== Pseudomonas aeruginosa phnC2 (Phosphonates import ATP-binding protein PhnC 2) ==

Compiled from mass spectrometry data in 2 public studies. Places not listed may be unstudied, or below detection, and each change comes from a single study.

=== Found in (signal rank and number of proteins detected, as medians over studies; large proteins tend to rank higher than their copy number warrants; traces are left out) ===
* cultured cells; rank 2200 of 4400 (1 study)

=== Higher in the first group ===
* nutrient-replete growth vs 48 h nitrogen starvation, in Pseudomonas aeruginosa UCBPP-PA14 cells in MOPS minimal medium: 2.1-fold (n=4)
* 3 h vs 1 h of growth, in Pseudomonas aeruginosa PA14 liquid cultures: 1.7-fold (n=4)
* 6 h vs 1 h of growth, in Pseudomonas aeruginosa PA14 liquid cultures: 1.7-fold (n=4)